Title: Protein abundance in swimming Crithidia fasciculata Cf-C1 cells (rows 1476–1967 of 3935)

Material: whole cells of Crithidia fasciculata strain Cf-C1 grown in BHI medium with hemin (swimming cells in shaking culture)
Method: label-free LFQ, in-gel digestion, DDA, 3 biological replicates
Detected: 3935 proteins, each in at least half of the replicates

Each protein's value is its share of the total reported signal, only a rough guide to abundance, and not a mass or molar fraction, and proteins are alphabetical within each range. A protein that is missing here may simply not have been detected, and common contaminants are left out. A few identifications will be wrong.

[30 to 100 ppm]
CFAC1_010018100 (arginine N-methyltransferase-like protein)
CFAC1_020006700 (major vault protein, putative)
CFAC1_020007300 (hypothetical protein, conserved)
CFAC1_020008100 (50S ribosome-binding GTPase, putative)
CFAC1_020015100 (hypothetical protein)
CFAC1_020016600 (hypothetical protein, conserved)
CFAC1_020017000 (hypothetical protein)
CFAC1_020020300 (Methyltransferase domain containing protein, putative)
CFAC1_020020500 (MORN repeat, putative)
CFAC1_020023000 (hypothetical protein, conserved)
CFAC1_030007300 (hypothetical protein, conserved)
CFAC1_030008100 (surface antigen-like protein)
CFAC1_030012400 (C-type lectin (CTL) or carbohydrate-recognition domain (CRD), putative)
CFAC1_030013200 (hypothetical protein, conserved)
CFAC1_030016200 (Axonemal dynein light chain, putative)
CFAC1_030021600 (RNA-binding protein, putative)
CFAC1_030022000 (hypothetical protein)
CFAC1_030022200 (hypothetical protein, conserved)
CFAC1_040006700 (SRP40, C-terminal domain containing protein, putative)
CFAC1_040009900 (folate/biopterin transporter, putative)
CFAC1_040013700 (Tat (twin-arginine translocation) pathway signal sequence, putative)
CFAC1_040014000 (Pyridoxal-dependent decarboxylase, pyridoxal binding domain/Pyridoxal-dependent decarboxylase, C-terminal sheet domain c)
CFAC1_040015100 (amino acid permease 24, putative)
CFAC1_040016700 (Ribosome biogenesis protein Nop16, putative)
CFAC1_040017800 (hypothetical protein, conserved)
CFAC1_040018900 (RNA-binding protein-like protein)
CFAC1_040019600 (hypothetical protein, conserved)
CFAC1_050010500 (long-chain-fatty-acid-CoA ligase, putative)
CFAC1_050010700 (long-chain-fatty-acid-CoA ligase, putative)
CFAC1_050011200 (long-chain-fatty-acid-CoA ligase, putative)
CFAC1_050012400 (hypothetical protein, conserved)
CFAC1_050017500 (ef-hand protein 5, putative)
CFAC1_050018500 (hypothetical protein, conserved)
CFAC1_050020800 (MSP (Major sperm protein) domain containing protein, putative)
CFAC1_050024600 (hypothetical protein, conserved)
CFAC1_050025900 (Rhodanese-like domain containing protein, putative)
CFAC1_060006500 (glycerol-3-phosphate acyl transferase)
CFAC1_060007200 (hypothetical protein, conserved)
CFAC1_060007800 (protein kinase, putative)
CFAC1_060009700 (GPR1/FUN34/yaaH family, putative)
CFAC1_060010100 (MFS transporter, putative)
CFAC1_060010900 (Ankyrin repeats (3 copies)/DHHC palmitoyltransferase, putative)
CFAC1_060012700 (kinase-like protein)
CFAC1_060012800 (mitochondrial protein 99, putative)
CFAC1_060013000 (hypothetical protein, conserved)
CFAC1_060016000 (hypothetical protein, conserved)
CFAC1_070005100 (MORN repeat, putative)
CFAC1_070006400 (peter pan protein, putative)
CFAC1_070010000 (mRNA cap guanine-N7 methyltransferase, putative)
CFAC1_070014070 (hypothetical protein, conserved)
CFAC1_070015200 (Leucine Rich repeat, putative)
CFAC1_070020700 (Ribosomal protein L4/L1 family, putative)
CFAC1_080006800 (Golgi/lysosome glycoprotein, putative)
CFAC1_080006900 (methionine synthase, putative)
CFAC1_080007000 (metallo-peptidase, Clan ME, Family M16C)
CFAC1_080009600 (Uncharacterised protein family (UPF0172), putative)
CFAC1_080013700 (hypothetical protein, conserved)
CFAC1_080016600 (Importin-beta N-terminal domain containing protein, putative)
CFAC1_080021200 (peptidyl-prolyl cis-trans isomerase/rotamase, putative)
CFAC1_080022900 (peptide methionine sulfoxide reductase-like)
CFAC1_090009800 (protein kinase, putative)
CFAC1_090016700 (ATP-dependent RNA helicase, putative)
CFAC1_090022100 (L-gulonolactone oxidase, putative)
CFAC1_100005900 (hypothetical protein, conserved)
CFAC1_100014400 (Leucine rich repeat N-terminal domain/Leucine Rich Repeat/Leucine Rich repeat, putative)
CFAC1_100014600 (Leucine rich repeat N-terminal domain containing protein, putative)
CFAC1_100015600 (cyclin 1, putative)
CFAC1_100016900 (short chain dehydrogenase, putative)
CFAC1_100024700 (protein transport protein Sec24A, putative)
CFAC1_100025200 (Protein phosphatase inhibitor 2 (IPP-2), putative)
CFAC1_100025500 (DNA-directed RNA polymerase I-like protein)
CFAC1_110006500 (inosine-guanine nucleoside hydrolase, putative)
CFAC1_110008600 (PX domain containing protein, putative)
CFAC1_110009200 (zinc finger containing protein, putative)
CFAC1_110013000 (Amastin surface glycoprotein, putative)
CFAC1_110015000 (fatty acid elongase, putative)
CFAC1_110017900 (hypothetical protein)
CFAC1_110020200 (hypothetical protein)
CFAC1_110022400 (tub family protein-like protein)
CFAC1_110024600 (phosphatidylserine synthase, putative)
CFAC1_110026100 (delta-4 fatty acid desaturase)
CFAC1_120006600 (hypothetical protein, conserved)
CFAC1_120008200 (50S ribosomal protein L17, putative)
CFAC1_120008900 (protein tyrosine phosphatase-like protein)
CFAC1_120013800 (dihydroorotase, putative)
CFAC1_120014900 (Eukaryotic translation initiation factor eIF2A, putative)
CFAC1_120021100 (WW domain containing protein, putative)
CFAC1_120022600 (hypothetical protein, conserved)
CFAC1_120024200 (RNA polymerase Rpb1, domain 2/RNA polymerase Rpb1, domain 4/RNA polymerase Rpb1, domain 5, putative)
CFAC1_120024700 (ADP-ribosylation factor-like, putative)
CFAC1_130012700 (hypothetical protein, conserved)
CFAC1_130013100 (metallo-peptidase, Clan MG, Family M24)
CFAC1_130013400 (xanthine phosphoribosyltransferase)
CFAC1_130015200 (Aminoacyl-tRNA editing domain containing protein, putative)
CFAC1_130020300 (WD domain, G-beta repeat, putative)
CFAC1_130020900 (hypothetical protein, conserved)
CFAC1_130021100 (R-SNARE protein, putative)
CFAC1_130026000 (mitochondrial RNA binding complex 1 subunit, putative)
CFAC1_140005900 (kinetoplast polyadenylation/uridylation factor 1)
CFAC1_140006800 (alpha glucosidase II subunit, putative)
CFAC1_140008600 (60S ribosomal protein L7, putative)
CFAC1_140010000 (ATP12 chaperone protein, putative)
CFAC1_140013200 (tubulin cofactor C domain-containing protein RP2, putative (pseudogene))
CFAC1_140028200 (Noc2p family, putative)
CFAC1_140028700 (hypothetical protein, conserved)
CFAC1_140028900 (gamma-glutamylcysteine synthetase, putative)
CFAC1_150008600 (ATP-binding cassette protein subfamily C, member 1, putative)
CFAC1_150013200 (hypothetical protein, conserved)
CFAC1_150013400 (GP63, leishmanolysin)
CFAC1_150018000 (mitochondrial DNA primase, putative)
CFAC1_150020200 (Na/H antiporter-like protein)
CFAC1_150021200 (alcohol dehydrogenase, zinc-containing-like protein)
CFAC1_150021500 (Putative S-adenosyl-L-methionine-dependent methyltransferase, putative)
CFAC1_150022800 (hypothetical protein, conserved)
CFAC1_150031000 (Qb-SNARE protein, putative)
CFAC1_150031400 (Tumour suppressor, Mitostatin, putative)
CFAC1_150031600 (GAF domain/TIP41-like family, putative)
CFAC1_150033200 (Nucleoside 2-deoxyribosyltransferase, putative)
CFAC1_160007800 (hypothetical protein, conserved)
CFAC1_160013600 (hypothetical protein, conserved)
CFAC1_160014500 (casein kinase II, alpha chain, putative)
CFAC1_160017800 (sphingolipid delta 4 desaturase, putative)
CFAC1_160021800 (hypothetical protein, conserved)
CFAC1_160026600 (WD domain, G-beta repeat, putative)
CFAC1_160027000 (SLY1 protein, putative)
CFAC1_170007300 (hypothetical protein, conserved)
CFAC1_170007800 (protein kinase, putative)
CFAC1_170009300 (Sarcalumenin, putative)
CFAC1_170011900 (hypothetical protein, conserved)
CFAC1_170012300 (hypothetical protein, conserved)
CFAC1_170012900 (hypothetical protein, conserved)
CFAC1_170013200 (hypothetical protein, conserved)
CFAC1_170013400 (DNA-directed RNA polymerases I and III subunit RPAC1, putative)
CFAC1_170013600 (kinesin, putative)
CFAC1_170016600 (hypothetical protein)
CFAC1_170019700 (WD domain, G-beta repeat, putative)
CFAC1_170022100 (hypothetical protein, conserved)
CFAC1_170026000 (calpain-like cysteine peptidase, putative)
CFAC1_170026300 (Domain of unknown function (DUF1935), putative)
CFAC1_170028500 (hypothetical protein, conserved)
CFAC1_180006700 (hypothetical protein, conserved)
CFAC1_180013900 (serine/threonine protein phosphatase 2A regulatory subunit, putative)
CFAC1_180019000 (phosphatidylinositol 3-kinase, putative)
CFAC1_180019800 (endo-1,4-beta-xylanase z precursor-like protein)
CFAC1_180024700 (hypothetical protein)
CFAC1_180025100 (hypothetical protein, conserved)
CFAC1_180027000 (arginine N-methyltransferase, type III, putative)
CFAC1_180028400 (Leucine Rich Repeat/Leucine rich repeat, putative)
CFAC1_190006000 (hypothetical protein, conserved)
CFAC1_190008100 (Histone chaperone Rttp106-like, putative)
CFAC1_190009100 (WD40 repeats, putative)
CFAC1_190009500 (hypothetical protein, conserved)
CFAC1_190009600 (hypothetical protein, conserved)
CFAC1_190010500 (Protein of unknown function (DUF1279), putative)
CFAC1_190013700 (hypothetical protein, conserved)
CFAC1_190015300 (RNA recognition motif (a.k.a. RRM, RBD, or RNP domain), putative)
CFAC1_190015800 (ethanolamine-phosphate cytidylyltransferase, putative)
CFAC1_190016100 (Mannitol dehydrogenase Rossmann domain/Mannitol dehydrogenase C-terminal domain containing protein, putative)
CFAC1_190019200 (ubiquitin-conjugating enzyme protein, putative)
CFAC1_190019500 (Vps23 core domain containing protein, putative)
CFAC1_190020600 (HECT-domain (ubiquitin-transferase), putative)
CFAC1_190022200 (ADP-ribosylation factor GTPase activating protein 1, putative)
CFAC1_190023600 (cleavage and polyadenylation specificity factor- like protein)
CFAC1_190023800 (AAA domain containing protein, putative)
CFAC1_190029200 (Phosphatidylethanolamine-binding protein, putative)
CFAC1_190031300 (heat shock protein-like protein, putative)
CFAC1_190032300 (unspecified product)
CFAC1_190034400 (hypothetical protein)
CFAC1_190035600 (heat shock protein Hsp20, putative)
CFAC1_190038600 (Cyclic nucleotide-binding domain containing protein, putative)
CFAC1_200010000 (hypothetical protein, conserved)
CFAC1_200010500 (small ubiquitin protein, putative)
CFAC1_200010600 (hypothetical protein, conserved)
CFAC1_200011700 (hypothetical protein, conserved)
CFAC1_200012100 (hypothetical protein, conserved)
CFAC1_200012300 (hypothetical protein)
CFAC1_200016900 (hypothetical protein, conserved)
CFAC1_200020900 (LYAR-type C2HC zinc finger containing protein, putative)
CFAC1_200022600 (glutamamyl carboxypeptidase, putative)
CFAC1_200029100 (C-8 sterol isomerase-like protein)
CFAC1_200031200 (mitogen-activated protein kinase kinase, putative)
CFAC1_200033400 (RNA polymerase-associated protein CTR9, putative)
CFAC1_210005200 (pyruvate dehydrogenase (lipoamide) kinase, putative)
CFAC1_210005900 (Ring finger domain containing protein, putative)
CFAC1_210009300 (Glycosyl hydrolase family 3 N terminal domain/Glycosyl hydrolase family 3 C-terminal domain/Fibronectin type III-like do)
CFAC1_210017500 (Mitochondrial SSU ribosomal protein, putative)
CFAC1_210022300 (hypothetical protein)
CFAC1_210023200 (amastin-like surface protein-like protein)
CFAC1_210024000 (hypothetical protein, conserved)
CFAC1_210025100 (choline/Carnitine o-acyltransferase-like protein)
CFAC1_210025400 (ELMO/CED-12 family, putative)
CFAC1_210025700 (SRP19 protein, putative)
CFAC1_210028900 (WD-repeat protein)
CFAC1_210029800 (TPR-repeat protein, putative)
CFAC1_210030200 (R-SNARE protein, putative)
CFAC1_210032200 (NLI interacting factor-like phosphatase, putative)
CFAC1_210035100 (hypothetical protein, conserved)
CFAC1_210036900 (Signal recognition particle receptor beta subunit, putative)
CFAC1_210038000 (3-oxoacyl-acyl carrier protein synthase ii, putative)
CFAC1_210038300 (guide RNA associated protein, GAP1, putative)
CFAC1_210040200 (hypothetical protein, conserved)
CFAC1_210043600 (hypothetical protein, conserved)
CFAC1_220009200 (hypothetical protein, conserved)
CFAC1_220011400 (Translation initiation factor SUI1, putative)
CFAC1_220018900 (2OG-Fe(II) oxygenase superfamily, putative)
CFAC1_220020000 (DNAj-like protein)
CFAC1_220021200 (WD40 repeats, putative)
CFAC1_220022000 (hypothetical protein, conserved)
CFAC1_220022900 (protein transport protein Sec24C, putative)
CFAC1_220024100 (hypothetical protein)
CFAC1_220025700 (hypothetical protein, conserved)
CFAC1_220027600 (ATP-binding cassette protein subfamily G, member 3, putative)
CFAC1_220028400 (39S mitochondrial ribosomal protein L46, putative)
CFAC1_220028500 (WD domain, G-beta repeat, putative)
CFAC1_220030800 (hypothetical protein, conserved)
CFAC1_220032000 (N-acetyltransferase subunit ARD1, putative)
CFAC1_220032600 (flagellar radial spoke protein, putative)
CFAC1_220033400 (ATP-dependent RNA helicase, putative)
CFAC1_220034800 (putative urate catabolism protein, putative)
CFAC1_220035100 (U-box domain containing protein, putative)
CFAC1_220038600 (hypothetical protein, conserved)
CFAC1_220039300 (Dpy-30 motif containing protein, putative)
CFAC1_220044200 (programmed cell death 6 protein-like protein)
CFAC1_220045600 (T-complex protein 10 C-terminus, putative)
CFAC1_220045900 (squalene monooxygenase-like protein)
CFAC1_230008300 (glutathionylspermidine synthase, putative)
CFAC1_230008500 (hypothetical protein)
CFAC1_230009900 (hypothetical protein, conserved)
CFAC1_230010500 (Parkin co-regulated protein, putative)
CFAC1_230012400 (hypothetical protein, conserved)
CFAC1_230015500 (Domain of unknown function (DUF1935), putative)
CFAC1_230016800 (hypothetical protein, conserved)
CFAC1_230017600 (protein kinase, putative)
CFAC1_230019700 (protein kinase, putative)
CFAC1_230022700 (Phosphate transport (Pho88), putative)
CFAC1_230023600 (serine/threonine-protein kinase a, putative)
CFAC1_230024400 (hypothetical protein, conserved)
CFAC1_230025600 (hypothetical protein)
CFAC1_230027200 (hypothetical protein, conserved)
CFAC1_230028000 (hypothetical protein, conserved)
CFAC1_230030100 (Radial spokehead-like protein, putative)
CFAC1_230035600 (choline kinase)
CFAC1_230040600 (hypothetical protein, conserved)
CFAC1_230044400 (Stress responsive A/B Barrel Domain, putative)
CFAC1_230046500 (cdc2-related kinase, putative)
CFAC1_230047000 (Calpain family cysteine protease/Calpain large subunit, domain III, putative)
CFAC1_230048200 (glycosomal transporter (GAT3), putative)
CFAC1_230049700 (TATA-binding protein interacting (TIP20), putative)
CFAC1_230050500 (hypothetical protein, conserved)
CFAC1_230051900 (cytochrome p450-like protein)
CFAC1_230052100 (hypothetical protein, conserved)
CFAC1_230052400 (CAAX prenyl protease 1, putative)
CFAC1_240007500 (zinc finger containing protein, putative)
CFAC1_240009000 (Translocon-associated protein (TRAP), alpha subunit, putative)
CFAC1_240010300 (hypothetical protein, conserved)
CFAC1_240011500 (Dynamin family, putative)
CFAC1_240019400 (ChaC-like protein, putative)
CFAC1_240024600 (ser/thr protein phosphatase, putative)
CFAC1_240025000 (CCR4 associated factor, putative)
CFAC1_240028700 (COPI associated protein, putative)
CFAC1_240034700 (hypothetical protein, conserved)
CFAC1_240037300 (oligosaccharyl transferase-like protein)
CFAC1_240037500 (oligosaccharyl transferase-like protein)
CFAC1_240038500 (flavoprotein monooxygenase, putative)
CFAC1_240039000 (hypothetical protein, conserved)
CFAC1_240039700 (hypothetical protein, conserved)
CFAC1_240040200 (Putative methyltransferase/GDP dissociation inhibitor, putative)
CFAC1_240042300 (E1-like ubiquitin-activating enzyme, putative)
CFAC1_240044500 (inositol/phosphatidylinositol phosphatase, putative)
CFAC1_240045700 (ubiquitin hydrolase, putative)
CFAC1_240049100 (protein kinase, putative)
CFAC1_250006000 (Protein of unknown function (DUF1498), putative)
CFAC1_250010400 (unspecified product)
CFAC1_250015700 (hypothetical protein, conserved)
CFAC1_250015900 (cAMP binding protein, putative)
CFAC1_250019800 (short chain 3-hydroxyacyl-CoA dehydrogenase, putative)
CFAC1_250022500 (Poly(ADP-ribose) polymerase and DNA-Ligase Zn-finger region/Zinc-finger (CX5CX6HX5H) motif containing protein, putative)
CFAC1_250027800 (hypothetical protein, conserved)
CFAC1_250028900 (Ribosomal protein S5, C-terminal domain containing protein, putative)
CFAC1_250029600 (hypothetical protein, conserved)
CFAC1_250032400 (DEAD box RNA helicase, putative)
CFAC1_250040600 (hypothetical protein, conserved)
CFAC1_250040800 (transportin2-like protein)
CFAC1_250043700 (WD domain, G-beta repeat, putative)
CFAC1_250045500 (hypothetical protein, conserved)
CFAC1_250046000 (Male sterility protein, putative)
CFAC1_250047400 (calcium/calmodulin-dependent protein kinase, putative)
CFAC1_250048600 (lysophospholipase, putative)
CFAC1_260006900 (hypothetical protein, conserved)
CFAC1_260009900 (Protein of unknown function (DUF667), putative)
CFAC1_260010300 (NADPH:adrenodoxin oxidoreductase, mitochondrial, putative)
CFAC1_260011100 (DnaJ protein, putative)
CFAC1_260011300 (hypothetical protein, conserved)
CFAC1_260013900 (hypothetical protein, conserved)
CFAC1_260014100 (ATP-dependent RNA helicase-like protein)
CFAC1_260014800 (ATPase family associated with various cellular activities (AAA), putative)
CFAC1_260015600 (Thioredoxin, putative)
CFAC1_260015700 (Iron-sulfur assembly protein 2, putative)
CFAC1_260016300 (OTU-like cysteine protease, putative)
CFAC1_260017700 (hypothetical protein, conserved)
CFAC1_260018200 (MATH domain containing protein, putative)
CFAC1_260018300 (hypothetical protein, conserved)
CFAC1_260019400 (leucine-rich repeat protein, putative)
CFAC1_260020600 (ubiquitin hydrolase, putative)
CFAC1_260023000 (eukaryotic translation initiation factor 4e, putative)
CFAC1_260023300 (bystin, putative)
CFAC1_260027300 (rac serine-threonine kinase, putative)
CFAC1_260028700 (hypothetical protein, conserved)
CFAC1_260030000 (ubiquitin conjugation factor E4 B, putative)
CFAC1_260031200 (RNA-binding protein, putative)
CFAC1_260035900 (phosphopantothenoylcysteine decarboxylase, putative)
CFAC1_260038100 (small GTP-binding protein Rab28, putative)
CFAC1_260046500 (Phytanoyl-CoA dioxygenase (PhyH), putative)
CFAC1_260051800 (hypothetical protein)
CFAC1_260053500 (hypothetical protein, conserved)
CFAC1_260059200 (CAS/CSE/importin domain protein, putative)
CFAC1_260060200 (TPR repeat, putative)
CFAC1_260060400 (casein kinase 1 isoform 2, putative)
CFAC1_260061400 (serine/threonine-protein kinase, putative)
CFAC1_260062200 (V-type ATPase, C subunit, putative)
CFAC1_270012000 (hypothetical protein, conserved)
CFAC1_270017900 (hypothetical protein, conserved)
CFAC1_270024500 (monoglyceride lipase, putative)
CFAC1_270026200 (hypothetical protein, conserved)
CFAC1_270030100 (hypothetical protein, conserved)
CFAC1_270032200 (hypothetical protein, conserved)
CFAC1_270033700 (MYND finger containing protein, putative)
CFAC1_270046000 (Thioredoxin-like, putative)
CFAC1_270052200 (phosphatidylethanolaminen-methyltransferase-lik e protein)
CFAC1_270055400 (hypothetical protein, conserved)
CFAC1_270060200 (2-oxoglutarate dehydrogenase, e3 component, lipoamidedehydrogenase-like protein)
CFAC1_270064800 (aldehyde reductase, putative)
CFAC1_270065400 (inositol polyphosphate 1-phosphatase, putative)
CFAC1_280006900 (LysM domain containing protein, putative)
CFAC1_280010400 (unspecified product)
CFAC1_280015300 (Intra-flagellar transport protein 57, putative)
CFAC1_280015700 (hypothetical protein, conserved)
CFAC1_280022700 (mitochondrial RNA binding protein, putative)
CFAC1_280024900 (hypothetical protein, conserved)
CFAC1_280026900 (PRA1 family protein, putative)
CFAC1_280030200 (hypothetical protein, conserved)
CFAC1_280031100 (hypothetical protein, conserved)
CFAC1_280033600 (hypothetical protein, conserved)
CFAC1_280036000 (hypothetical protein, conserved)
CFAC1_280036200 (Enoyl-CoA hydratase/isomerase family/2-enoyl-CoA Hydratase C-terminal region containing protein, putative)
CFAC1_280036300 (hypothetical protein, conserved)
CFAC1_280037800 (short chain dehydrogenase-like protein)
CFAC1_280037900 (vacuolar protein sorting-associated protein-like protein)
CFAC1_280038100 (SNF7-like protein)
CFAC1_280046400 (Amastin surface glycoprotein, putative)
CFAC1_280049700 (hypothetical protein, conserved)
CFAC1_280049800 (mitochondrial intermediate peptidase, putative)
CFAC1_280050300 (Protein of unknown function (DUF2870), putative)
CFAC1_280050900 (myosin heavy chain kinase a-like protein)
CFAC1_280051000 (PSP1 C-terminal conserved region containing protein, putative)
CFAC1_280051700 (Ham1 family, putative)
CFAC1_280057900 (kinesin-like protein, putative)
CFAC1_280062800 (CAP/Srv2p, putative)
CFAC1_280069100 (ABC1 family, putative)
CFAC1_280070100 (Sucrase/ferredoxin-like, putative)
CFAC1_280072700 (rib72 protein-like protein)
CFAC1_280072900 (methylenetetrahydrofolate reductase, putative)
CFAC1_280073400 (protein transport protein Sec23-like protein)
CFAC1_280076600 (Cytochrome b5-like Heme/Steroid binding domain containing protein, putative)
CFAC1_280077700 (beta-adaptin, putative)
CFAC1_290005800 (methylmalonyl-coa epimerase-like protein)
CFAC1_290008900 (C-1-tetrahydrofolate synthase, cytoplasmic, putative)
CFAC1_290009100 (Inosine-uridine preferring nucleoside hydrolase, putative)
CFAC1_290010100 (nucleotide binding protein-like protein)
CFAC1_290013300 (Regulator of chromosome condensation (RCC1) repeat, putative)
CFAC1_290014500 (hypothetical protein, conserved)
CFAC1_290018000 (Dynein heavy chain, N-terminal region 2/Hydrolytic ATP binding site of dynein motor region D1, putative)
CFAC1_290018200 (hypothetical protein, conserved)
CFAC1_290018400 (hypothetical protein, conserved)
CFAC1_290021100 (amidohydrolase, putative)
CFAC1_290024700 (Glutathione S-transferase, N-terminal domain/Glutathione S-transferase, C-terminal domain containing protein, putative)
CFAC1_290025700 (Glutathione S-transferase, N-terminal domain containing protein, putative)
CFAC1_290030000 (CS domain containing protein, putative)
CFAC1_290030100 (emp24/gp25L/p24 family/GOLD, putative)
CFAC1_290030500 (hypothetical protein, conserved)
CFAC1_290031000 (WD domain, G-beta repeat, putative)
CFAC1_290041000 (N2227-like protein, putative)
CFAC1_290041300 (SET domain/TPR repeat, putative)
CFAC1_290046400 (d-isomer specific 2-hydroxyacid dehydrogenase- like protein)
CFAC1_290049900 (hypothetical protein, conserved)
CFAC1_290060000 (Cytochrome b5-like Heme/Steroid binding domain containing protein, putative)
CFAC1_290061400 (NAD dependent epimerase/dehydratase family, putative)
CFAC1_290063700 (Metallo-beta-lactamase superfamily, putative)
CFAC1_290063800 (cleavage and polyadenylation specificity factor, putative)
CFAC1_290069500 (hypothetical protein, conserved)
CFAC1_290070900 (adaptor gamma-1 chain, putative)
CFAC1_290071800 (ubiquitin hydrolase, putative)
CFAC1_290072200 (hypothetical protein, conserved)
CFAC1_290074000 (nucleolar protein family a, putative)
CFAC1_300008700 (phosphoadenosine phosphosulfate reductase-like protein)
CFAC1_300013300 (Calcineurin-like phosphoesterase, putative)
CFAC1_300013700 (Sas10/Utp3/C1D family/Sas10 C-terminal domain containing protein, putative)
CFAC1_300016100 (EF hand, putative)
CFAC1_300018600 (Ubiquitin family, putative)
CFAC1_300021800 (hypothetical protein, conserved)
CFAC1_300022600 (prenyltransferase, putative)
CFAC1_300029700 (DNA topoisomerase III, putative)
CFAC1_300043800 (cytochrome oxidase assembly protein-like protein)
CFAC1_300045800 (Cytoplasmic dynein 2 heavy chain (DYNC2H1), putative)
CFAC1_300046400 (phosphate transporter, putative)
CFAC1_300047600 (hypothetical protein, conserved)
CFAC1_300048700 (AUT2/APG4/ATG4 cysteine peptidase, putative)
CFAC1_300055400 (dynein light intermediate chain, putative)
CFAC1_300055600 (Miro-like protein, putative)
CFAC1_300056500 (pyrroline-5-carboxylate synthetase-like protein)
CFAC1_300057000 (ATP-binding cassette protein subfamily B, member 3, putative)
CFAC1_300059100 (hypothetical protein, conserved)
CFAC1_300062300 (Proteasome complex subunit Rpn13 ubiquitin receptor, putative)
CFAC1_300062800 (Eukaryotic rRNA processing protein EBP2, putative)
CFAC1_300070600 (60S ribosomal protein L12, putative)
CFAC1_300073800 (Nop53 (60S ribosomal biogenesis), putative)
CFAC1_300074600 (Double RNA binding domain protein 9)
CFAC1_300077600 (Chlamydia CHLPS protein (DUF818), putative)
CFAC1_300079700 (hypothetical protein, conserved)
CFAC1_300080400 (phospholipase A1, putative)
CFAC1_300084200 (Poly A polymerase regulatory subunit, putative)
CFAC1_300085900 (CRAL/TRIO, N-terminal domain/CRAL/TRIO domain containing protein, putative)
CFAC1_300086500 (iron-sulfur cluster assembly protein, putative)
CFAC1_300090600 (MAP kinase kinase-like protein)
CFAC1_300093700 (3-demethylubiquinone-9 3-methyltransferase, putative)
CFAC1_300099500 (Histidine phosphatase superfamily (branch 1), putative)
CFAC1_300100100 (TPR repeat/Uncharacterised protein family (UPF0121), putative)
CFAC1_300100800 (zinc finger protein family member, putative)
CFAC1_300102800 (folate/biopterin transporter, putative)
CFAC1_300105100 (Lsm12 protein, putative)

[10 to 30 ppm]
CFAC1_010008300 (Caspase domain containing protein, putative)
CFAC1_020013800 (hypothetical protein)
CFAC1_020015000 (kinesin-like protein)
CFAC1_030009700 (Alcohol dehydrogenase GroES-like domain containing protein, putative)
CFAC1_030021100 (cytochrome c oxidase assembly factor, putative)
CFAC1_050015500 (acyl-CoA binding protein, putative)
CFAC1_060007600 (U2 splicing auxiliary factor, putative)
CFAC1_060020800 (Cytochrome b5-like Heme/Steroid binding domain containing protein, putative)
CFAC1_070015300 (60S ribosomal protein L24, putative)
CFAC1_080022100 (delta-5 fatty acid desaturase)
CFAC1_080022700 (hypothetical protein, conserved)
CFAC1_090013000 (Alpha/beta hydrolase family, putative)
CFAC1_090016400 (META domain containing protein, putative)
CFAC1_120007300 (Galactose oxidase, central domain/Domain of unknown function (DUF4110), putative)
CFAC1_120025100 (hypothetical protein, conserved)
CFAC1_130007700 (pterin-4-alpha-carbinolamine dehydratase, putative)
CFAC1_130025200 (Peroxidase, putative)
CFAC1_140018300 (Nrap protein, putative)
CFAC1_140021600 (bifunctional aminoacyl-tRNA synthetase, putative)
CFAC1_170016900 (vps53-like domain protein)
CFAC1_170022800 (SPFH domain / Band 7 family, putative)
CFAC1_170026200 (calpain-like cysteine peptidase, Clan CA, family C2)
CFAC1_180012500 (SSU ribosomal protein, mitochondrial, putative)
CFAC1_190032800 (Cytidylyltransferase, putative)
CFAC1_190041500 (hypothetical protein, conserved)
CFAC1_200008900 (Isochorismatase family, putative)
CFAC1_200010400 (hypothetical protein, conserved)
CFAC1_200027900 (serine/threonine protein kinase, putative)
CFAC1_200033300 (NOL1/NOP2/sun family, putative)
CFAC1_210007200 (hypothetical protein, conserved)
CFAC1_210030900 (transcription elongation regulator-like protein)
CFAC1_210035900 (hypothetical protein, conserved)
CFAC1_220013900 (RNA polymerase I second largest subunit, putative)
CFAC1_220017600 (Ribosomal protein L23, putative)
CFAC1_220023800 (Clusterin-associated protein-1, putative)
CFAC1_230038400 (translation initiation factor eIF2B subunit-like protein, putative)
CFAC1_230049100 (nucleoporin, putative)
CFAC1_240025500 (phosphoinositide-specific phospholipase C, putative)
CFAC1_240026700 (coatomer subunit zeta, putative)
CFAC1_250038900 (unspecified product)
CFAC1_250048200 (hypothetical protein, conserved)
CFAC1_250054100 (mitogen-activated protein kinase)
CFAC1_260013600 (dual specificity protein phosphatase, putative)
CFAC1_260027400 (hypothetical protein, conserved)
CFAC1_260036600 (hypothetical protein, conserved)
CFAC1_260039100 (Intraflagellar transport complex B protein 46 C terminal, putative)
CFAC1_270030000 (zinc finger domain, LSD1 subclass, putative)
CFAC1_280030400 (hypothetical protein, conserved)
CFAC1_280042800 (Snf7, putative)
CFAC1_280067400 (A distinct subfamily of CDD/CDA-like deaminases, putative)
CFAC1_290011700 (hypothetical protein, conserved)
CFAC1_290018700 (RNA recognition motif. (a.k.a. RRM, RBD, or RNP domain), putative)
CFAC1_290022500 (hypothetical protein, conserved)
CFAC1_290025500 (DSBA-like thioredoxin domain containing protein, putative)
CFAC1_290042500 (Shwachman-Bodian-Diamond syndrome (SBDS) protein/SBDS protein C-terminal domain containing protein, putative)
CFAC1_290045600 (hypothetical protein, conserved)
CFAC1_290067300 (50S ribosomal protein L13-like protein)
CFAC1_300071700 (hypothetical protein, conserved)
CFAC1_300083500 (Leucine Rich repeats (2 copies), putative)
CFAC1_300090400 (4E-interacting protein, putative)
CFAC1_300096600 (hypothetical protein, conserved)
CFAC1_300101000 (hypothetical protein, conserved)